Canis lupus ATP2B1 – Calcium-transporting ATPase

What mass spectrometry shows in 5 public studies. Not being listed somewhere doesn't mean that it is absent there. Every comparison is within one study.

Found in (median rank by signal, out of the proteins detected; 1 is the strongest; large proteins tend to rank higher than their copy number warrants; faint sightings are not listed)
- endothelial colony-forming cells: rank 1500 of 7200 (1 study)
- mammary tumor: rank 810 of 2000 (1 study)

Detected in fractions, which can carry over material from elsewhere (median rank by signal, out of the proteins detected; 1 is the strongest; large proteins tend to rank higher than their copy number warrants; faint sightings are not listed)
- dog uterine stromal cells, extracellular vesicles: rank 270 of 2200 (1 study)
- distal colon, mucus: rank 670 of 3600 (1 study)
- ileum, mucus: rank 650 of 3100 (1 study)
- duodenum, mucus: rank 700 of 3300 (1 study)
- proximal colon, mucus: rank 730 of 3200 (1 study)
- jejunum, mucus: rank 940 of 3500 (1 study)

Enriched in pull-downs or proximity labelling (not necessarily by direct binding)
- claudin 10b pull-down vs GFP alone — anti-GFP pull-downs from MDCK-C7 cells expressing tagged human claudins or GFP — 3.4x (n=4)
- claudin 11 pull-down vs GFP alone — anti-GFP pull-downs from MDCK-C7 cells expressing tagged human claudins or GFP — 3.5x (n=4)
- claudin 12 pull-down vs GFP alone — anti-GFP pull-downs from MDCK-C7 cells expressing tagged human claudins or GFP — 3.5x (n=4)
- claudin 5 pull-down vs GFP alone — anti-GFP pull-downs from MDCK-C7 cells expressing tagged human claudins or GFP — 2.4x (n=4)